Sec16a Protein transport protein sec16 in Rattus norvegicus

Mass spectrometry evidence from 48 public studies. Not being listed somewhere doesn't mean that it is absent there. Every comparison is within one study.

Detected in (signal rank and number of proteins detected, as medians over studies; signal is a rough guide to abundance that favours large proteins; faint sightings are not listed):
- neurointermediate lobe of pituitary  rank 760 of 7000 (1 study)
- prostate  rank 780 of 3900 (1 study)
- submandibular gland  rank 1200 of 4700 (1 study)
- INS-1E cells  rank 1700 of 6300 (2 studies, 1400 to 2000)
- cardiomyocytes  rank 1500 of 4200 (2 studies, 1200 to 1900)
- right atrium  rank 1900 of 5700 (1 study)
- kidney  rank 2200 of 7300 (3 studies, 1000 to 2700)
- cardiac fibroblasts  rank 1400 of 2800 (1 study)
- left atrium  rank 2000 of 5600 (1 study)
- primitive heart tube  rank 2300 of 7100 (1 study)
- liver  rank 1700 of 3700 (7 studies, 470 to 2600)
- cortical neurons  rank 1900 of 4700 (1 study)
- NR8383 cells  rank 2200 of 6000 (1 study)
- INS-1 cells  rank 2000 of 5000 (1 study)
- bone marrow mesenchymal stromal cells  rank 2500 of 7300 (1 study)
- RCS cells  rank 1700 of 3400 (1 study)
- PC12 cells  rank 1900 of 3700 (2 studies, 1800 to 2000)
- left ventricle  rank 2200 of 5400 (1 study)
- right ventricle  rank 2300 of 5300 (1 study)
- heart  rank 2500 of 6400 (3 studies, 1900 to 2800)
- lung  rank 2800 of 7600 (2 studies, 2500 to 3200)
- atrial cardiomyocytes  rank 2200 of 4400 (1 study)
- astrocytes  rank 2000 of 3700 (1 study)
- heart primordium  rank 2900 of 7200 (1 study)
- hippocampus  rank 3100 of 8000 (3 studies, 2300 to 3700)
- medial prefrontal cortex  rank 2400 of 4500 (1 study)
- heart left ventricle  rank 2200 of 3600 (2 studies, 1800 to 2600)
- cerebellum molecular layer  rank 2600 of 5100 (1 study)
- cultured neuronal cells  rank 2900 of 6300 (1 study)
- R28 cells  rank 2400 of 4200 (1 study)
- frontal cortex  rank 2900 of 5800 (2 studies, 2400 to 3300)
- testis  rank 3000 of 5600 (1 study)
- thymus  rank 2500 of 3800 (1 study)
- cerebellar white matter  rank 3000 of 4900 (1 study)
- glomerulus  rank 3500 of 6200 (1 study)
- kidney tubules  rank 3700 of 5900 (1 study)
- spinal cord  rank 4000 of 6900 (2 studies, 3600 to 4400)

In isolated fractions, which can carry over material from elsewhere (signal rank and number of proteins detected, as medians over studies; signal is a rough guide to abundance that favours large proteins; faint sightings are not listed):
- INS-1E cells, nucleus  rank 1300 of 9300 (1 study)
- INS-1E cells, cytoplasm  rank 1300 of 6800 (1 study)

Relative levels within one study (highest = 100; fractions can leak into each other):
- fractions of INS-1E cells: nucleus 100, cytoplasm 81, whole 39, membranes 10

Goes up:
- liver of male Sprague-Dawley rats; pork protein diet vs casein diet: 1.8x (n=10)

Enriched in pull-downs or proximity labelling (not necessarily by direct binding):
- streptavidin pull-downs of biotinylated proteins from neonatal rat ventricular cardiomyocytes expressing BioID2; Cypher-BioID2 pull-down vs BioID2 alone: 3.8x (n=3)

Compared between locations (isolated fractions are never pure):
- Rattus norvegicus; cardiac fibroblasts vs cardiomyocytes: 1.8x higher (n=3)
- Rattus norvegicus INS-1E cells; cytoplasm vs total lysate: 1.5x higher (n=3)
- Rattus norvegicus INS-1E cells; membrane fraction vs total lysate: 4.3x lower (n=3)
- Rattus norvegicus INS-1E cells; nucleus vs total lysate: 2.3x higher (n=3)

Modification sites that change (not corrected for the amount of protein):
- S1017 phosphorylation (D3ZN76): differentiated rat L6 myotubes; aripiprazole vs untreated: 1.7x lower (n=4)
- S1017 phosphorylation (D3ZN76): differentiated rat L6 myotubes; hyperosmotic stress vs untreated: 1.6x lower (n=3)
- S1375 phosphorylation (D3ZN76): differentiated rat L6 myotubes; DNP vs untreated: 2.3x higher (n=4)
- S2031 phosphorylation (D3ZN76): differentiated rat L6 myotubes; aripiprazole vs untreated: 2x higher (n=4)
- S2031 phosphorylation (D3ZN76): differentiated rat L6 myotubes; hyperosmotic stress vs untreated: 8.3x higher (n=3)
- S2041 phosphorylation (D3ZN76): differentiated rat L6 myotubes; hyperosmotic stress vs untreated: 2.4x higher (n=3)
- S2089 phosphorylation (D3ZN76): differentiated rat L6 myotubes; thapsigargin vs untreated: 1.7x higher (n=4)
- S2089 phosphorylation (D3ZN76): differentiated rat L6 myotubes; hyperosmotic stress vs untreated: 5.5x higher (n=3)
- T2091 phosphorylation (D3ZN76): differentiated rat L6 myotubes; hyperosmotic stress vs untreated: 4.3x higher (n=3)